Neurospora crassa NCU08272 Cytochrome b2 [Q7S8J5]

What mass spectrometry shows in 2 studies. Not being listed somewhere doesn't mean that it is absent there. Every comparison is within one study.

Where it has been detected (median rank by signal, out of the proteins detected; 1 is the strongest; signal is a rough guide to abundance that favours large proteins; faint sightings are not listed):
- mycelium	rank 480 of 3600 (1 study)
- conidia	rank 500 of 3600 (1 study)
- cultured cells	rank 1500 of 3600 (1 study)